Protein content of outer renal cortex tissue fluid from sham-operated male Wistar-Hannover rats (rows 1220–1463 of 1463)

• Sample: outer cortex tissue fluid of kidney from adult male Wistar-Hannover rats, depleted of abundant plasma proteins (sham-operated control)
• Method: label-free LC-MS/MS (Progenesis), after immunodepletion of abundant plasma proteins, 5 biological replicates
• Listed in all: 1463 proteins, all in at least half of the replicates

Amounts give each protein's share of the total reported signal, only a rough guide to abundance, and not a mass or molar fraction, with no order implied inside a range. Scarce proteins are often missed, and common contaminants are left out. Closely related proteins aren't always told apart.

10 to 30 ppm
• Acly – ATP-citrate synthase
• Acsf3 – Protein Acsf3 (Similar to C50H11.1, isoform CRA_a)
• Aif1l – Protein Aif1l (Similar to ionized calcium binding adapter molecule 2 (Iba2) (Predicted))
• Akr1c18 – Aldo-keto reductase family 1 member C18
• Akr1c9 – 3-alpha-hydroxysteroid dehydrogenase
• Ap1m1 – AP-1 complex subunit mu-1
• Ap2a1 – Adaptor protein complex AP-2, alpha 1 subunit (Predicted) (Protein Ap2a1)
• Ap2m1 – AP-2 complex subunit mu
• Arrb1 – Beta-arrestin-1
• As3mt – Arsenite methyltransferase
• Cars2 – Protein Cars2 (RGD1311612 protein)
• Cdh1 – Cadherin-1
• Cfd – Complement factor D
• Cfh – Protein Cfh
• Cgnl1 – Protein Cgnl1 (Similar to KIAA1749 protein (Predicted), isoform CRA_a)
• Chd4 – Protein Chd4
• Clns1a – Methylosome subunit pICln
• Cltrn – Collectrin
• Cnbp – CCHC-type zinc finger nucleic acid binding protein
• Dhx15 – DEAH (Asp-Glu-Ala-His) box polypeptide 15 (Predicted), isoform CRA_b (Protein Dhx15)
• Dnm1l – Dynamin-1-like protein
• Dpy30 – AIP1, isoform CRA_a (Protein dpy-30 homolog)
• Dpysl3 – Dihydropyrimidinase-related protein 3
• Eif3e – Eukaryotic translation initiation factor 3 subunit E
• F1LMQ3 – 26S proteasome non-ATPase regulatory subunit 8
• F2 – Prothrombin
• Fadd – FADD/MORT1 protein with death effector domain (Fas (TNFRSF6)-associated via death domain) (Fas death domain associated protein) (Protein Fadd)
• Fkbp5 – FK506 binding protein 5 (Protein Fkbp5) (RCG60597)
• Gimap4 – GIMAP4 (GTPase IMAP family member 4) (GTPase, IMAP family member 4)
• Glrx5 – Glutaredoxin 5 homolog (S. cerevisiae) (Predicted), isoform CRA_b (Protein Glrx5)
• Gnpnat1 – Gnpnat1 protein (Protein Gnpnat1) (Similar to EMeg32 protein (Predicted), isoform CRA_b)
• Gosr2 – Golgi SNAP receptor complex member 2
• Gstm4 – Glutathione S-transferase Mu 4
• Guk1 – Guanylate kinase 1, isoform CRA_a (Protein Guk1)
• H2aj – Histone H2A.J
• H4c2 – Histone H4
• Hddc2 – HD domain containing 2 (Predicted), isoform CRA_b (Protein Hddc2)
• Hmgb2 – High mobility group protein B2
• Kpna6 – Importin subunit alpha
• Lgals3bp – Galectin-3-binding protein
• Lmnb1 – Lamin-B1
• LOC100912610 – Uncharacterized protein
• Lrpap1 – Alpha-2-macroglobulin receptor-associated protein
• Lsm4 – LSM4 homolog, U6 small nuclear RNA associated (S. cerevisiae) (Predicted), isoform CRA_a (Protein Lsm4)
• Lxn – Latexin
• Map4 – Microtubule-associated protein 4
• Mapre2 – Microtubule-associated protein RP/EB family member 2
• Metap2 – Methionine aminopeptidase 2
• Mrps36 – Uncharacterized protein
• Myg1 – MYG1 exonuclease
• Nhlrc2 – NHL repeat containing 2 (Predicted) (Protein Nhlrc2)
• Niban2 – Protein Niban 2
• Nsf – Vesicle-fusing ATPase
• Osbpl1a – Oxysterol-binding protein-related protein 1
• Pafah1b3 – Platelet-activating factor acetylhydrolase IB subunit alpha1
• Pak2 – Serine/threonine-protein kinase PAK 2
• Palm – Paralemmin-1
• Parp1 – Poly [ADP-ribose] polymerase 1
• Pcbd2 – Protein Pcbd2
• Pdcd10 – Programmed cell death protein 10
• Pdk2 – [Pyruvate dehydrogenase (acetyl-transferring)] kinase isozyme 2, mitochondrial
• Pex19 – Peroxisomal biogenesis factor 19
• Pgam2 – Phosphoglycerate mutase 2
• Plod2 – Procollagen-lysine,2-oxoglutarate 5-dioxygenase 2 (RCG25923, isoform CRA_a)
• Ppp1r14b – Protein phosphatase 1 regulatory subunit 14B
• Prmt1 – Protein arginine N-methyltransferase 1
• Psmb8 – Proteasome subunit beta type-8
• Ptma – Prothymosin alpha
• Ptpn6 – Tyrosine-protein phosphatase non-receptor type 6
• Rab10 – RAB10, member RAS oncogene family (RAB10, member RAS oncogene family, isoform CRA_a) (Ras-related protein Rab-10)
• Rab35 – Ras-related protein Rab-35
• Raly – Protein Raly
• Rbbp4 – Protein Rbbp4 (RCG30896) (Rbbp4 protein)
• Rbks – Protein Rbks (Ribokinase (Predicted), isoform CRA_a)
• Rbm39 – Protein LOC100363776 (Protein LOC100910882) (RNA binding motif protein 39) (RNA-binding region (RNP1, RRM) containing 2, isoform CRA_f)
• Rnase4 – Ribonuclease 4
• Rps9 – Small ribosomal subunit protein uS4
• Rufy3 – Protein RUFY3
• Sars1 – Serine--tRNA ligase, cytoplasmic
• Sephs2 – Protein Sephs2 (RCG40148) (Selenophosphate synthetase 2)
• Serpina4 – Serpin family A member 4
• Serpinb9 – Protein Serpinb9 (RCG43931) (Serine (Or cysteine) peptidase inhibitor, clade B, member 9)
• Sf3b2 – Protein Sf3b2 (Splicing factor 3b, subunit 2 (Predicted), isoform CRA_a)
• Snrnp200 – U5 small nuclear ribonucleoprotein 200 kDa helicase
• Spon1 – Spondin-1
• Stam – Protein Stam (RCG55706) (Signal transducing adaptor molecule (SH3 domain and ITAM motif) 1)
• Stard5 – Protein Stard5 (Similar to StAR-related protein 1-4E (Predicted), isoform CRA_a)
• Sumo1 – Small ubiquitin-related modifier 1
• Timm44 – Mitochondrial import inner membrane translocase subunit TIM44
• Tjp1 – Protein Tjp1 (Tight junction protein 1 (Predicted))
• Tollip – Toll-interacting protein
• Tomm70 – Mitochondrial import receptor subunit TOM70
• Tpm1/Tpm2 – Tropomyosin alpha-1 chain
• Tpr – Nucleoprotein TPR
• Ttc36 – Tetratricopeptide repeat protein 36
• Txndc5 – Protein Txndc5 (RCG43947)
• Uchl1 – Ubiquitin carboxyl-terminal hydrolase isozyme L1
• Usp7 – Ubiquitin carboxyl-terminal hydrolase 7

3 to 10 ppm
• Acot7 – Cytosolic acyl coenzyme A thioester hydrolase
• Acot9 – Acyl-CoA thioesterase 9 (Protein Acot9) (Similar to acyl-CoA thioesterase, isoform CRA_b)
• Adprh – ADP-ribosylhydrolase ARH1
• Adprhl2 – ADP-ribosylhydrolase like 2 (ADP-ribosylhydrolase like 2 (Predicted)) (Protein Adprhl2)
• Aimp2 – Aminoacyl tRNA synthase complex-interacting multifunctional protein 2
• Ap3d1 – Adaptor-related protein complex 3, delta 1 subunit, isoform CRA_b (Ap3d1 protein) (Protein Ap3d1)
• Appl1 – Protein Appl1
• Arf4 – ADP-ribosylation factor 4
• Arg2 – Arginase-2, mitochondrial
• Arhgap18 – Protein Arhgap18 (Rho GTPase activating protein 18 (Predicted), isoform CRA_a)
• Aspg – 60 kDa lysophospholipase
• Bax – Apoptosis regulator BAX
• Bgn – Biglycan
• Btd – Biotinidase
• C6 – Complement component C6
• C7 – Oxidation resistance protein 1
• C8a – Complement component 8, alpha polypeptide (Predicted) (Protein C8a)
• Ca1 – Carbonic anhydrase 1
• Cars – Cysteinyl-tRNA synthetase (Predicted), isoform CRA_b (Protein Cars)
• Cct5 – T-complex protein 1 subunit epsilon
• Ces2c – Acylcarnitine hydrolase
• Cfhr1 – Complement component factor h-like 1 (Protein Cfhr1)
• Cirbp – Cold-inducible RNA-binding protein
• Clic5 – Chloride intracellular channel protein 5
• Col22a1 – Protein Col22a1
• Cops5 – COP9 signalosome complex subunit 5
• Cpb2 – Carboxypeptidase B2
• Cryab – Alpha-crystallin B chain
• Csad – Cysteine sulfinic acid decarboxylase
• Csde1 – Cold shock domain-containing protein E1
• Cse1l – Chromosome segregation 1-like (S. cerevisiae) (Predicted) (Protein Cse1l)
• Cyp4a2/Cyp4a14 – Cytochrome P450 4A2
• Dars1 – Aspartate--tRNA ligase, cytoplasmic
• Des – Desmin
• Dnajc3 – DnaJ homolog subfamily C member 3
• Dpyd – Dihydropyrimidine dehydrogenase [NADP(+)]
• Dynll1 – Dynein light chain 1, cytoplasmic
• Egfr – Epidermal growth factor receptor, isoform CRA_b (Protein Egfr)
• Eif1ax – Eukaryotic translation initiation factor 1A, Y-linked (Protein Eif1ax) (Similar to eukaryotic translation initiation factor 1A, Y-linked (Predicted))
• Epb4.1 – Protein Epb4.1
• Eps15l1 – Epidermal growth factor receptor pathway substrate 15-like 1 (Protein Eps15l1)
• Eps8 – Epidermal growth factor receptor kinase substrate 8
• Fn1 – Fibronectin
• Gsk3a – Glycogen synthase kinase-3 alpha
• Gstm5 – Glutathione S-transferase Mu 5
• Hgs – Hepatocyte growth factor-regulated tyrosine kinase substrate
• Hmbs – Hydroxymethylbilane synthase (Porphobilinogen deaminase)
• Ifi30 – Gamma-interferon-inducible lysosomal thiol reductase
• Ifi47 – Protein Ifi47
• Il1rap – Interleukin-1 receptor accessory protein
• Ipo7 – Importin 7 (Predicted), isoform CRA_c (Protein Ipo7)
• Jup – Junction plakoglobin
• Ka11 – Protein Ka11
• Khsrp – Far upstream element-binding protein 2
• Lamb2 – Laminin subunit beta-2
• LOC100366237 – Protein LOC100366237 (RCG32197, isoform CRA_a)
• LOC100912012 – Protein LOC100912012 (RCG25681)
• LOC287167 – Alpha globin (Protein LOC287167) (RCG33691)
• LOC299567 – Protein LOC299567
• LOC684352 – Protein LOC684352 (Protein tyrosine kinase 9-like (A6-related protein) (Predicted), isoform CRA_b) (Ptk9l protein)
• Mars – Protein Mars
• Mpp6 – Mpp6 protein (Protein Mpp6) (RCG52465, isoform CRA_b)
• Mrc2 – C-type mannose receptor 2
• Naa15 – NMDA receptor-regulated gene 1 (Predicted), isoform CRA_b (Protein Naa15)
• Pcna – Proliferating cell nuclear antigen
• Pdia4 – Protein disulfide isomerase associated 4 (Protein disulfide-isomerase A4)
• Pigr – Polymeric immunoglobulin receptor
• Pir – Pirin
• Plau – Urokinase-type plasminogen activator
• Pld3 – 5'-3' exonuclease PLD3
• Pld4 – Protein Pld4 (Similar to phospholipase D family, member 4)
• Ppm1f – Protein phosphatase 1F
• Ppm1g – Protein phosphatase 1G
• Ppp1ca – Serine/threonine-protein phosphatase PP1-alpha catalytic subunit
• Ppp1r12a – Protein phosphatase 1 regulatory subunit 12A
• Prcp – Protein Prcp
• Prkaca – cAMP-dependent protein kinase catalytic subunit alpha
• Prkacb – cAMP-dependent protein kinase catalytic subunit beta
• Psip1 – PC4 and SFRS1-interacting protein
• Ptbp3 – Polypyrimidine tract-binding protein 3
• Ptms – Parathymosin
• Ptp4a2 – Protein tyrosine phosphatase type IVA 2
• Ptpn11 – Tyrosine-protein phosphatase non-receptor type 11
• Purb – Transcriptional regulator protein Pur-beta
• Pygl – Glycogen phosphorylase, liver form
• Rbm8a – RNA-binding protein 8A
• Rcc2 – Protein Rcc2
• Rcn1 – Protein Rcn1 (Reticulocalbin 1 (Predicted), isoform CRA_a)
• Rpl27 – Large ribosomal subunit protein eL27
• Rpl32 – Large ribosomal subunit protein eL32
• Rps20 – Small ribosomal subunit protein uS10
• Rps6ka3 – Ribosomal protein S6 kinase (EC 2.7.11.1)
• Rraga – Ras-related GTP-binding protein A
• Rragd – Protein Rragd (Ras-related GTP binding D) (Ras-related GTP binding D (Predicted), isoform CRA_b)
• Serbp1 – SERPINE1 mRNA-binding protein 1
• Serpina6 – Corticosteroid-binding globulin
• Serpind1 – Heparin cofactor 2
• Serpinh1 – Serine (Or cysteine) proteinase inhibitor, clade H, member 1, isoform CRA_b (Serpin H1) (Serpinh1 protein)
• Sf3a3 – Protein Sf3a3 (Splicing factor 3a, subunit 3)
• Sfn – Protein LOC679816 (RCG31390)
• Slc7a13 – Solute carrier family 7 member 13
• Sntb2 – Protein Sntb2
• Sod3 – Extracellular superoxide dismutase [Cu-Zn]
• Srm – Protein LOC100364487 (Protein LOC100912604) (Spermidine synthase)
• Tln2 – Protein Tln2
• Tprkb – Protein LOC100910911 (TP53RK-binding protein) (Tp53rk binding protein, isoform CRA_a)
• Tubb5 – Tubulin beta-5 chain
• Txndc12 – Thioredoxin domain-containing protein 12
• Uba2 – Protein Uba2
• Uggt1 – UDP-glucose:glycoprotein glucosyltransferase 1
• Yes1/Src/Lck/… – Tyrosine-protein kinase Yes
• Zyx – Protein Zyx

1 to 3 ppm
• C8b – Complement component C8 beta chain
• C8g – Complement component 8, gamma polypeptide (Predicted), isoform CRA_a (Protein C8g)
• Cast – Calpastatin
• Crip1 – Cysteine-rich protein 1
• Crip2 – Cysteine-rich protein 2
• Csk – Tyrosine-protein kinase CSK
• Eif1 – Eukaryotic translation initiation factor 1 (Protein Eif1l1) (RCG33041, isoform CRA_b)
• F12 – Coagulation factor XII
• F1M8F5 – Serine (or cysteine) peptidase inhibitor, clade A, member 3A
• Fam98b – Protein Fam98b
• Fermt3 – Fermt3 protein (Protein Fermt3)
• Fnta – Protein farnesyltransferase/geranylgeranyltransferase type-1 subunit alpha
• Gmpr – GMP reductase 1
• Gnpda2 – Glucosamine-6-phosphate deaminase 2 (Glucosamine-6-phosphate deaminase 2 (Predicted), isoform CRA_a) (Protein Gnpda2)
• Gpnmb – Transmembrane glycoprotein NMB
• H1-4 – Histone H1.4
• LOC684828 – Protein LOC684828
• Nucb1 – Nucleobindin-1
• Parp3 – Poly (ADP-ribose) polymerase family, member 3 (Protein Parp3)
• Plekha5 – Protein Plekha5
• Podxl – Podocalyxin
• Postn – Periostin, osteoblast specific factor (Predicted), isoform CRA_a (Protein Postn)
• Rcsd1 – Protein Rcsd1 (RCSD domain containing 1 (Predicted), isoform CRA_b)
• Ryr2 – Ryanodine receptor 2
• Septin9 – Septin-9
• Serpina1 – Alpha-1-antiproteinase
• Smarcc1 – Protein Smarcc1 (SWI/SNF related, matrix associated, actin dependent regulator of chromatin, subfamily c, member 1 (Predicted), isoform CRA_b)
• Srp68 – Signal recognition particle subunit SRP68 (SRP68)

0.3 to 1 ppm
• Aldh1b1 – Aldehyde dehydrogenase X, mitochondrial
• Marcks – Myristoylated alanine-rich C-kinase substrate
• Mt2 – Metallothionein-2
• Ndufv3 – NADH dehydrogenase (Ubiquinone) flavoprotein 3-like, isoform CRA_a (NADH dehydrogenase [ubiquinone] flavoprotein 3, mitochondrial)
• Serpina10 – Protein Z-dependent protease inhibitor

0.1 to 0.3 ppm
• LOC360919 – Protein LOC360919